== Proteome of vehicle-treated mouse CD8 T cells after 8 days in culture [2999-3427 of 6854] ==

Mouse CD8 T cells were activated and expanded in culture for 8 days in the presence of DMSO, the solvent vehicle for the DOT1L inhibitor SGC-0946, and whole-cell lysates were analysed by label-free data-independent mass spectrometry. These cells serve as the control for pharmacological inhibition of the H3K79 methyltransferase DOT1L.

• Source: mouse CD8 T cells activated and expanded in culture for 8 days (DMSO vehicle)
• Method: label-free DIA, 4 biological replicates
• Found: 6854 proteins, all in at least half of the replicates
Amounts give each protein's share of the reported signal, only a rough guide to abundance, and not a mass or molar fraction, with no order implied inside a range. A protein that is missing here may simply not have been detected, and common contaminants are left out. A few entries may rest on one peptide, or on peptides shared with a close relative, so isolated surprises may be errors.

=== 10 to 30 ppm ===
Abcd3 (ATP-binding cassette sub-family D member 3); Abr (Active breakpoint cluster region-related protein); Abt1 (Activator of basal transcription 1); Acad8 (Isobutyryl-CoA dehydrogenase, mitochondrial); Acbd3 (Golgi resident protein GCP60); Acsf3 (Malonate--CoA ligase ACSF3, mitochondrial); Actn1 (Alpha-actinin-1); Acyp1 (Acylphosphatase-1); Adprs (ADP-ribosylhydrolase ARH3); Aebp2 (Zinc finger protein AEBP2); Agap2 (Arf-GAP with GTPase, ANK repeat and PH domain-containing protein 2); Agpat5 (1-acyl-sn-glycerol-3-phosphate acyltransferase epsilon); Akna (Microtubule organization protein AKNA); Akt2 (RAC-beta serine/threonine-protein kinase); Aldh16a1 (Aldehyde dehydrogenase family 16 member A1); Amfr (E3 ubiquitin-protein ligase AMFR); Amot (Angiomotin); Anapc4 (Anaphase-promoting complex subunit 4); Ankrd17 (Ankyrin repeat domain-containing protein 17); Antkmt (Adenine nucleotide translocase lysine N-methyltransferase); Anxa1 (Annexin A1); Ap1g1 (AP-1 complex subunit gamma-1); Ap1s2 (AP-1 complex subunit sigma-2); Apaf1 (Apoptotic protease-activating factor 1); Appl2 (DCC-interacting protein 13-beta); Arhgap18 (Rho GTPase-activating protein 18); Arhgap27 (Rho GTPase-activating protein 27); Arid2 (AT-rich interactive domain-containing protein 2).
Arl3 (ADP-ribosylation factor-like protein 3); Armc8 (Armadillo repeat-containing protein 8); Atp11b (Phospholipid-transporting ATPase IF); Atp6ap1 (V-type proton ATPase subunit S1); Atp6v1c1 (V-type proton ATPase subunit C 1); Atr (Serine/threonine-protein kinase ATR); Aven (Cell death regulator Aven); B4galt7 (Beta-1,4-galactosyltransferase 7); Bcl10 (B-cell lymphoma/leukemia 10); Bcl2l13 (Bcl-2-like protein 13); Bcr (Breakpoint cluster region protein); Bicra (BRD4-interacting chromatin-remodeling complex-associated protein); Bri3bp (BRI3-binding protein); C1galt1 (Glycoprotein-N-acetylgalactosamine 3-beta-galactosyltransferase 1); Card11 (Caspase recruitment domain-containing protein 11); Card19 (Caspase recruitment domain-containing protein 19); Ccdc12 (Coiled-coil domain-containing protein 12); Ccdc51 (Mitochondrial potassium channel); Ccm2 (Cerebral cavernous malformations protein 2 homolog); Cd82 (CD82 antigen); Cdc16 (Cell division cycle protein 16 homolog); Cdc45 (Cell division control protein 45 homolog); Cdca2 (Cell division cycle-associated protein 2); Cdca7l/Cdca7 (Cell division cycle-associated 7-like protein); Cdk5rap3 (CDK5 regulatory subunit-associated protein 3); Cenpc (Centromere protein C); Cenpe (Centromere-associated protein E); Cgas (Cyclic GMP-AMP synthase).
Chchd6 (MICOS complex subunit Mic25); Ciao2b (Cytosolic iron-sulfur assembly component 2B); Cks1b (Cyclin-dependent kinases regulatory subunit 1); Clasp1/Clasp2 (CLIP-associating protein 1); Clk3 (Dual specificity protein kinase CLK3); Clpb (Mitochondrial disaggregase); Clptm1l (Lipid scramblase CLPTM1L); Clspn (Claspin); Cluh (Clustered mitochondria protein homolog); Cnot10 (CCR4-NOT transcription complex subunit 10); Cnpy3 (Protein canopy homolog 3); Coa6 (Cytochrome c oxidase assembly factor 6 homolog); Coasy (Bifunctional coenzyme A synthase); Cog5 (Conserved oligomeric Golgi complex subunit 5); Cops7a (COP9 signalosome complex subunit 7a); Cox16 (Cytochrome c oxidase assembly protein COX16 homolog, mitochondrial); Cox20 (Cytochrome c oxidase assembly protein COX20, mitochondrial); Crocc (Rootletin); Cul4b (Cullin-4B); Cul5 (Cullin-5); Cyba (Cytochrome b-245 light chain); Cyfip1 (Cytoplasmic FMR1-interacting protein 1); Cyld (Ubiquitin carboxyl-terminal hydrolase CYLD); Dctn4 (Dynactin subunit 4); Dcun1d1 (DCN1-like protein 1); Dcun1d5 (DCN1-like protein 5); Ddx20 (Probable ATP-dependent RNA helicase DDX20); Ddx50 (ATP-dependent RNA helicase DDX50).
Decr2 (Peroxisomal 2,4-dienoyl-CoA reductase [(3E)-enoyl-CoA-producing]); Dennd4b (DENN domain-containing protein 4B); Derl2 (Derlin-2); Derpc (Decreased expression in renal and prostate cancer protein); Dhrs13 (Dehydrogenase/reductase SDR family member 13); Dnaaf5 (Dynein axonemal assembly factor 5); Dnajc17 (DnaJ homolog subfamily C member 17); Dnph1 (5-hydroxymethyl-dUMP N-hydrolase); Dohh (Deoxyhypusine hydroxylase); Dtx3l (E3 ubiquitin-protein ligase DTX3L); Dynll2 (Dynein light chain 2, cytoplasmic); Eci2 (Enoyl-CoA delta isomerase 2); Eef1e1 (Eukaryotic translation elongation factor 1 epsilon-1); Eefsec (Selenocysteine-specific elongation factor); Efl1 (Elongation factor-like GTPase 1); Eif1ax (Eukaryotic translation initiation factor 1A, X-chromosomal); Eif2b1 (Translation initiation factor eIF2B subunit alpha); Eif2d (Eukaryotic translation initiation factor 2D); Eipr1 (EARP and GARP complex-interacting protein 1); Eloa (Elongin-A); Eml3 (Echinoderm microtubule-associated protein-like 3); Ep400 (E1A-binding protein p400); Ercc6l (DNA excision repair protein ERCC-6-like); Etnk1 (Ethanolamine kinase 1); Faah (Fatty-acid amide hydrolase 1); Fam169b (Protein FAM169B); Fam241a (Uncharacterized protein FAM241A); Fam50a (Protein FAM50A).
Fam98a/Fam98b (Protein FAM98A); Fanci (Fanconi anemia group I protein homolog); Fbxo6 (F-box only protein 6); Fkbp15 (FK506-binding protein 15); Fundc2 (FUN14 domain-containing protein 2); Fxr1 (RNA-binding protein FXR1); Gale (UDP-glucose 4-epimerase); Galnt3 (Polypeptide N-acetylgalactosaminyltransferase 3); Gga1 (ADP-ribosylation factor-binding protein GGA1); Gga2/Gga3/Gga1 (ADP-ribosylation factor-binding protein GGA2); Gigyf2 (GRB10-interacting GYF protein 2); Glmn (Glomulin); Gnpnat1 (Glucosamine 6-phosphate N-acetyltransferase); Gosr2 (Golgi SNAP receptor complex member 2); Gpkow (G-patch domain and KOW motifs-containing protein); Gramd2b (GRAM domain-containing protein 2B); Grsf1 (G-rich sequence factor 1); Gstz1 (Maleylacetoacetate isomerase); Gtf3c2 (General transcription factor 3C polypeptide 2); Gys1 (Glycogen [starch] synthase, muscle); Hars2 (Histidine--tRNA ligase, mitochondrial); Haus5 (HAUS augmin-like complex subunit 5); Helb (DNA helicase B); Hemgn (Hemogen); Hgh1 (Protein HGH1 homolog); Iah1 (Isoamyl acetate-hydrolyzing esterase 1 homolog); Iap (IgE-binding protein); Icam2 (Intercellular adhesion molecule 2).
Idua (Alpha-L-iduronidase); Ifi27l2b (Interferon alpha-inducible protein 27-like protein 2B); Il18r1 (Interleukin-18 receptor 1); Inpp5b (Type II inositol 1,4,5-trisphosphate 5-phosphatase); Ints2 (Integrator complex subunit 2); Ints7 (Integrator complex subunit 7); Irf2bp1 (Interferon regulatory factor 2-binding protein 1); Irf3 (Interferon regulatory factor 3); Iscu (Iron-sulfur cluster assembly enzyme ISCU); Isg20l2 (Interferon-stimulated 20 kDa exonuclease-like 2); Itga6 (Integrin alpha-6); Itk (Tyrosine-protein kinase ITK/TSK); Itpr1/Itpr3/Itpr2 (Inositol 1,4,5-trisphosphate-gated calcium channel ITPR1); Jaml (Junctional adhesion molecule-like); Kdsr (3-ketodihydrosphingosine reductase); Kiaa2013 (Uncharacterized protein KIAA2013); Kif20b (Kinesin-like protein KIF20B); Kin (DNA/RNA-binding protein KIN17); Klf13 (Krueppel-like factor 13); Klhl25 (Kelch-like protein 25); Klrk1 (NKG2-D type II integral membrane protein); Kpna1 (Importin subunit alpha-5); Lactb2 (Endoribonuclease LACTB2); Lamtor2 (Ragulator complex protein LAMTOR2); Lancl1 (Glutathione S-transferase LANCL1); Larp4 (La-related protein 4); Ldlr (Low-density lipoprotein receptor); Leo1 (RNA polymerase-associated protein LEO1).
Lime1 (Lck-interacting transmembrane adapter 1); Lonp2 (Lon protease homolog 2, peroxisomal); Lsg1 (Large subunit GTPase 1 homolog); Lum (Lumican); Lzic (Protein LZIC); Madd (MAP kinase-activating death domain protein); Map2k4 (Dual specificity mitogen-activated protein kinase kinase 4); Map6 (Microtubule-associated protein 6); Mctp2 (Multiple C2 and transmembrane domain-containing protein 2); Mcu (Calcium uniporter protein, mitochondrial); Mecp2 (Methyl-CpG-binding protein 2); Mepce (7SK snRNA methylphosphate capping enzyme); Mesd (LRP chaperone MESD); Mgat1 (Alpha-1,3-mannosyl-glycoprotein 2-beta-N-acetylglucosaminyltransferase); Mia2 (Melanoma inhibitory activity protein 2); Mmab (Corrinoid adenosyltransferase MMAB); Mob4 (MOB-like protein phocein); Mpst (3-mercaptopyruvate sulfurtransferase); Mpzl3 (Myelin protein zero-like protein 3); Mrpl1 (Large ribosomal subunit protein uL1m); Mrpl33 (Large ribosomal subunit protein bL33m); Mrpl48 (Large ribosomal subunit protein mL48); Mrps12 (Small ribosomal subunit protein uS12m); Mrps9 (Small ribosomal subunit protein uS9m); Mrrf (Ribosome-recycling factor, mitochondrial); Mtco1 (Cytochrome c oxidase subunit 1); Mtif2 (Translation initiation factor IF-2, mitochondrial); Naa35 (N-alpha-acetyltransferase 35, NatC auxiliary subunit).
Nagpa (N-acetylglucosamine-1-phosphodiester alpha-N-acetylglucosaminidase); Naxd (ATP-dependent (S)-NAD(P)H-hydrate dehydratase); Ncaph2 (Condensin-2 complex subunit H2); Ncbp2 (Nuclear cap-binding protein subunit 2); Ncor1 (Nuclear receptor corepressor 1); Ndufa1 (NADH dehydrogenase [ubiquinone] 1 alpha subcomplex subunit 1); Ndufaf1 (Complex I intermediate-associated protein 30, mitochondrial); Ndufaf3 (NADH dehydrogenase [ubiquinone] 1 alpha subcomplex assembly factor 3); Nedd4l (E3 ubiquitin-protein ligase NEDD4-like); Nelfa (Negative elongation factor A); Nelfcd (Negative elongation factor D); Nelfe (Negative elongation factor E); Nfatc2ip (NFATC2-interacting protein); Niban1 (Protein Niban 1); Noc3l (Nucleolar complex protein 3 homolog); Nol8 (Nucleolar protein 8); Nol9 (Polynucleotide 5'-hydroxyl-kinase NOL9); Nom1 (Nucleolar MIF4G domain-containing protein 1); Nop9 (Nucleolar protein 9); Npepl1 (Probable aminopeptidase NPEPL1); Nsl1 (Kinetochore-associated protein NSL1 homolog); Nsmce1 (Non-structural maintenance of chromosomes element 1 homolog); Ntmt1 (N-terminal Xaa-Pro-Lys N-methyltransferase 1); Nudcd1 (NudC domain-containing protein 1); Nudt16 (U8 snoRNA-decapping enzyme); Nxn (Nucleoredoxin); Os9 (Protein OS-9); Otud4 (OTU domain-containing protein 4).
Otud6b (Deubiquitinase OTUD6B); Paox (Peroxisomal N(1)-acetyl-spermine/spermidine oxidase); Parp14 (Protein mono-ADP-ribosyltransferase PARP14); Parp9 (Protein mono-ADP-ribosyltransferase PARP9); Patl1 (Protein PAT1 homolog 1); Paxbp1 (PAX3- and PAX7-binding protein 1); Pcid2 (PCI domain-containing protein 2); Pcif1 (mRNA (2'-O-methyladenosine-N(6)-)-methyltransferase); Pcyox1 (Prenylcysteine oxidase 1); Pdcd2 (Programmed cell death protein 2); Pdxk (Pyridoxal kinase); Pdxp (Chronophin); Pef1 (Peflin); Pelo (Protein pelota homolog); Pfdn6 (Prefoldin subunit 6); Phip (PH-interacting protein); Pi4ka (Phosphatidylinositol 4-kinase alpha); Pias1 (E3 SUMO-protein ligase PIAS1); Pih1d1 (PIH1 domain-containing protein 1); Pik3c3 (Phosphatidylinositol 3-kinase catalytic subunit type 3); Pla2g15 (Lysosomal phospholipase A and acyltransferase); Plekhf1 (Pleckstrin homology domain-containing family F member 1); Pltp (Phospholipid transfer protein); Polr1d (DNA-directed RNA polymerases I and III subunit RPAC2); Polr1e (DNA-directed RNA polymerase I subunit RPA49); Polr1f (DNA-directed RNA polymerase I subunit RPA43); Polr2i (DNA-directed RNA polymerase II subunit RPB9); Polr2k (DNA-directed RNA polymerases I, II, and III subunit RPABC4).
Pon2 (Serum paraoxonase/arylesterase 2); Ppm1d (Protein phosphatase 1D); Ppm1h (Protein phosphatase 1H); Ppp1r10 (Serine/threonine-protein phosphatase 1 regulatory subunit 10); Ppp1r11 (E3 ubiquitin-protein ligase PPP1R11); Ppp2ca (Serine/threonine-protein phosphatase 2A catalytic subunit alpha isoform); Ppp4r3a (Serine/threonine-protein phosphatase 4 regulatory subunit 3A); Ppp4r3b (Serine/threonine-protein phosphatase 4 regulatory subunit 3B); Prcp (Lysosomal Pro-X carboxypeptidase); Prim1 (DNA primase small subunit); Prkcb (Protein kinase C beta type); Prkd2 (Serine/threonine-protein kinase D2); Psmb5 (Proteasome subunit beta type-5); Psme3ip1 (PSME3-interacting protein); Psmg3 (Proteasome assembly chaperone 3); Psrc1 (Proline/serine-rich coiled-coil protein 1); Ptgr2 (Prostaglandin reductase 2); Ptpn22 (Tyrosine-protein phosphatase non-receptor type 22); Ptpn7 (Tyrosine-protein phosphatase non-receptor type 7); Q9D937 (Uncharacterized protein C11orf98 homolog); Qrich1 (Transcriptional regulator QRICH1); R3hcc1 (R3H and coiled-coil domain-containing protein 1); Rab22a/Rab31 (Ras-related protein Rab-22A); Rab9a (Ras-related protein Rab-9A); Ramac (RNA guanine-N7 methyltransferase activating subunit); Rbm27 (RNA-binding protein 27); Rbm38 (RNA-binding protein 38); Rbms1 (RNA-binding motif, single-stranded-interacting protein 1).
Rbmx (RNA-binding motif protein, X chromosome); Rbpj (Recombining binding protein suppressor of hairless); Rcor1 (REST corepressor 1); Rdh14 (Retinol dehydrogenase 14); Recql (ATP-dependent DNA helicase Q1); Reep4 (Receptor expression-enhancing protein 4); Rhoh (Rho-related GTP-binding protein RhoH); Rida (2-iminobutanoate/2-iminopropanoate deaminase); Riok1 (Serine/threonine-protein kinase RIO1); Rmdn1 (Regulator of microtubule dynamics protein 1); Rnaseh2a (Ribonuclease H2 subunit A); Rnf20 (E3 ubiquitin-protein ligase BRE1A); Rnf40 (E3 ubiquitin-protein ligase BRE1B); Rngtt (mRNA-capping enzyme); rp9 (Retinitis pigmentosa 9 protein homolog); Rpp38 (Ribonuclease P protein subunit p38); Rps6kb1 (Ribosomal protein S6 kinase beta-1); Rragc (Ras-related GTP-binding protein C); Rsrc2 (Arginine/serine-rich coiled-coil protein 2); Saal1 (Protein SAAL1); Sbf1 (Myotubularin-related protein 5); Scamp2 (Secretory carrier-associated membrane protein 2); Scarb1 (Scavenger receptor class B member 1); Scly (Selenocysteine lyase); Scrib (Protein scribble homolog); Sde2 (Splicing regulator SDE2); Sec24a (Protein transport protein Sec24A); Sel1l (Protein sel-1 homolog 1).
Selplg (P-selectin glycoprotein ligand 1); Senp7 (Sentrin-specific protease 7); Setd1b (Histone-lysine N-methyltransferase SETD1B); Sfr1 (Swi5-dependent recombination DNA repair protein 1 homolog); Sfxn2 (Sideroflexin-2); Sigirr (Single Ig IL-1-related receptor); Sil1 (Nucleotide exchange factor SIL1); Sirt7 (NAD-dependent protein deacetylase sirtuin-7); Slc25a46 (Mitochondrial outer membrane protein SLC25A46); Slc35b2 (Adenosine 3'-phospho 5'-phosphosulfate transporter 1); Smad1/Smad2/Smad3 (Mothers against decapentaplegic homolog 1); Smarca2 (SWI/SNF-related matrix-associated actin-dependent regulator of chromatin subfamily A member 2); Smarcd1 (SWI/SNF-related matrix-associated actin-dependent regulator of chromatin subfamily D member 1); Smc5 (Structural maintenance of chromosomes protein 5); Smyd5 (Protein-lysine N-trimethyltransferase SMYD5); Soat1 (Sterol O-acyltransferase 1); Sorbs1 (Sorbin and SH3 domain-containing protein 1); Spg7 (Mitochondrial inner membrane m-AAA protease component paraplegin); Spns1 (Protein spinster homolog 1); Spty2d1 (Protein SPT2 homolog); Sqle (Squalene monooxygenase); Srek1 (Splicing regulatory glutamine/lysine-rich protein 1); Ssu72 (RNA polymerase II subunit A C-terminal domain phosphatase SSU72); Stag1 (Cohesin subunit SA-1); Stam2 (Signal transducing adapter molecule 2); Stard3nl (STARD3 N-terminal-like protein); Stat6 (Signal transducer and transcription activator 6); Steap3 (Metalloreductase STEAP3).
Stk38 (Serine/threonine-protein kinase 38); Stx6 (Syntaxin-6); Stx8 (Syntaxin-8); Sult2b1 (Sulfotransferase 2B1); Sun1 (SUN domain-containing protein 1); Supt4h1a/Supt4h1b (Transcription elongation factor SPT4-A); Taco1 (Translational activator of cytochrome c oxidase 1); Taf6 (Transcription initiation factor TFIID subunit 6); Taf6l (TAF6-like RNA polymerase II p300/CBP-associated factor-associated factor 65 kDa subunit 6L); Taok1/Taok3 (Serine/threonine-protein kinase TAO1); Taok3 (Serine/threonine-protein kinase TAO3); Tars3 (Threonine--tRNA ligase 2, cytoplasmic); Tbc1d10a (TBC1 domain family member 10A); Tbcd (Tubulin-specific chaperone D); Tbp (TATA-box-binding protein); Tbx21 (T-box transcription factor TBX21); Tent4b (Terminal nucleotidyltransferase 4B); Tfb1m (Dimethyladenosine transferase 1, mitochondrial); Thada (tRNA (32-2'-O)-methyltransferase regulator THADA); Timeless (Protein timeless homolog); Timm21 (Mitochondrial import inner membrane translocase subunit Tim21); Timm22 (Mitochondrial import inner membrane translocase subunit Tim22); Tinf2 (TERF1-interacting nuclear factor 2); Tiprl (TIP41-like protein); Tkfc (Triokinase/FMN cyclase); Tle3 (Transducin-like enhancer protein 3); Tmed4 (Transmembrane emp24 domain-containing protein 4); Tmem106b (Transmembrane protein 106B).
Tmem167a (Protein kish-A); Tmem19 (Transmembrane protein 19); Tmem59 (Transmembrane protein 59); Tmem70 (Transmembrane protein 70, mitochondrial); Tmsb10 (Thymosin beta-10); Tnfrsf1b (Tumor necrosis factor receptor superfamily member 1B); Tnip1 (TNFAIP3-interacting protein 1); Tox4 (TOX high mobility group box family member 4); Tpd52 (Tumor protein D52); Tpst2 (Protein-tyrosine sulfotransferase 2); Trabd (TraB domain-containing protein); Traf3ip3 (TRAF3-interacting JNK-activating modulator); Trappc12 (Trafficking protein particle complex subunit 12); Trim21 (E3 ubiquitin-protein ligase TRIM21); Trim25 (E3 ubiquitin/ISG15 ligase TRIM25); Trim33 (E3 ubiquitin-protein ligase TRIM33); Trir (Telomerase RNA component interacting RNase); Trmt6 (tRNA (adenine(58)-N(1))-methyltransferase non-catalytic subunit TRM6); Tsnax (Translin-associated protein X); Tspo (Translocator protein); Ttc39b (Tetratricopeptide repeat protein 39B); Txlna (Alpha-taxilin); Txndc15 (Thioredoxin domain-containing protein 15); Txnip (Thioredoxin-interacting protein); Ube2a (Ubiquitin-conjugating enzyme E2 A); Ube2o ((E3-independent) E2 ubiquitin-conjugating enzyme UBE2O); Ube2s (Ubiquitin-conjugating enzyme E2 S); Ubl4a (Ubiquitin-like protein 4A).
Ubxn4 (UBX domain-containing protein 4); Ubxn7 (UBX domain-containing protein 7); Ugdh (UDP-glucose 6-dehydrogenase); Upf2 (Regulator of nonsense transcripts 2); Uqcrh (Cytochrome b-c1 complex subunit 6, mitochondrial); Usp15 (Ubiquitin carboxyl-terminal hydrolase 15); Usp36 (Ubiquitin carboxyl-terminal hydrolase 36); Usp4/Usp15/Usp11 (Ubiquitin carboxyl-terminal hydrolase 4); Usp8 (Ubiquitin carboxyl-terminal hydrolase 8); Utp23 (rRNA-processing protein UTP23 homolog); Vamp7 (Vesicle-associated membrane protein 7); Vcpip1 (Deubiquitinating protein VCPIP1); Vma22 (Vacuolar ATPase assembly protein VMA22); Vps16 (Vacuolar protein sorting-associated protein 16 homolog); Vps18 (Vacuolar protein sorting-associated protein 18 homolog); Vps26c (Vacuolar protein sorting-associated protein 26C); Vps35l (VPS35 endosomal protein-sorting factor-like); Vps4a (Vacuolar protein sorting-associated protein 4A); Vps72 (Vacuolar protein sorting-associated protein 72 homolog); Washc5 (WASH complex subunit 5); Wiz (Protein Wiz); Xpnpep3 (Xaa-Pro aminopeptidase 3); Xpot (Exportin-T); Xrn1 (5'-3' exoribonuclease 1); Yif1b (Protein YIF1B); Yipf4 (Protein YIPF4); Zc3h14 (Zinc finger CCCH domain-containing protein 14); Zc3h15 (Zinc finger CCCH domain-containing protein 15).
Zc3h4 (Zinc finger CCCH domain-containing protein 4); Zc3hc1 (Zinc finger C3HC-type protein 1); Zdhhc13 (Palmitoyltransferase ZDHHC13); Zmym4 (Zinc finger MYM-type protein 4); Znf326 (DBIRD complex subunit ZNF326); Znf592 (Zinc finger protein 592); Znf622 (Cytoplasmic 60S subunit biogenesis factor ZNF622); Zranb2 (Zinc finger Ran-binding domain-containing protein 2); Zwilch (Protein zwilch homolog).